Title: Dnase1 – Deoxyribonuclease-1 in Mus musculus [P49183]

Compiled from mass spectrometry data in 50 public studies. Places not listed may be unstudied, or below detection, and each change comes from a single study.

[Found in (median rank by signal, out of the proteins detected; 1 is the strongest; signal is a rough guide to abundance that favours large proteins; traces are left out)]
  tear fluid  no. 6 of 1300 (2 studies, 3 to 8)
  saliva  no. 9 of 2700 (1 study)
  urine  no. 17 of 420 (9 studies, middle half 16 to 18)
  oral lavage  no. 22 of 200 (1 study)
  sublingual gland  no. 510 of 3900 (1 study)
  submandibular gland  no. 650 of 3900 (1 study)
  afferent mesenteric lymph  no. 190 of 330 (1 study)
  feces (microbial community with Mus musculus)  no. 330 of 750 (1 study)
  lacrimal gland  no. 610 of 1500 (1 study)
  blood plasma  no. 700 of 1100 (1 study)
  kidney tubules  no. 1700 of 6100 (2 studies, 1300 to 2000)
  kidney  no. 1900 of 6300 (8 studies, middle half 1700 to 2700)
  cerebrospinal fluid  no. 1100 of 2100 (2 studies, 810 to 1400)
  cochlea  no. 890 of 1300 (1 study)
  kidney glomerulus  no. 3800 of 8800 (1 study)
  heart left ventricle  no. 3000 of 5000 (1 study)
  spermatocytes  no. 3600 of 7000 (1 study)
  astrocytes  no. 3500 of 6200 (1 study)
  small intestine epithelium  no. 3100 of 4900 (1 study)
  small intestine  no. 3700 of 6900 (1 study)
  jejunum  no. 4100 of 7600 (2 studies, 1700 to 6500)
  intestinal organoids  no. 3500 of 5300 (2 studies, 3100 to 3800)
  gonadal white adipocytes  no. 4900 of 7600 (1 study)
  microglia  no. 4900 of 7400 (2 studies, 3200 to 6700)

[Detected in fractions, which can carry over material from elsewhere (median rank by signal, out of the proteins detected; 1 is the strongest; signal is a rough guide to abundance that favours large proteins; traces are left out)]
  liver, membranes  no. 130 of 3500 (1 study)
  heart, decellularized extracellular matrix  no. 380 of 2600 (1 study)
  bone marrow neutrophils, neutrophil extracellular traps  no. 820 of 4600 (1 study)
  bone marrow neutrophils, neutrophil extracellular traps (Mus musculus with SFTS virus)  no. 910 of 4200 (1 study)
  brain, extracellular vesicles  no. 1000 of 3700 (1 study)
  gonadal white adipocytes, culture medium  no. 1400 of 6900 (1 study)

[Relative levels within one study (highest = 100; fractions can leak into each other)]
  kidney 100, liver 26, brain 9
  kidney 100, spleen 22, stomach 10

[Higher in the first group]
  blood plasma of haptoglobin-knockout mice; 5 days after Trypanosoma brucei brucei infection vs before infection, in haptoglobin-knockout mice: 7.3× (n=4)
  decellularized extracellular matrix of colon from mice; DSS colitis day 80 vs healthy: 1.9× (n=5)
  kidney of C57BL/6J mice; 4 weeks vs 1 week of age: quantified only in 4 weeks (n=10)
  tear fluid of C57BL/6 mice; female vs male, in aged mice: 2.6× (n=9)

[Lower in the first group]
  cochleae of male BALB/c mice vs cochleae of adult male BALB/c mice; neonatal vs normal-hearing adult: quantified only in Normal adult (n=3)
  mini-gut organoids grown from mouse Lgr5+ intestinal stem cells in Matrigel; differentiated enterocyte-like state (Wnt inhibition with IWP-2) vs crypt-like state (Wnt stimulation with CHIR99021): 2.2× (n=3)
  mini-gut organoids grown in Matrigel from mouse Lgr5+ intestinal stem cells; differentiated (Wnt inhibition, IWP-2) vs crypt-like (Wnt stimulation, CHIR99021): 2.6× (n=3)
  tears of adult female mice; Pax6+/- mutant vs Pax6+/+ control, basal tears: 2.2× (n=5)
  urine of mice; 2 weeks of hormone pellet vs before treatment: 2.5× (n=8)
  urine of mice; 4 weeks of hormone pellet vs before treatment: 2.5× (n=8)
  urine of mice; 8 weeks of hormone pellet vs before treatment: 2.2× (n=8)

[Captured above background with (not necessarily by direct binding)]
  lysosome immunoprecipitates from liver of adult mice; LysoTag (L+) lysosome IP vs control (L-) IP: 75× (n=3)

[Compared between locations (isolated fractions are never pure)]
  Mus musculus; kidney vs brain: 11× higher (n=2)
  Mus musculus; liver vs brain: 2.9× higher (n=2)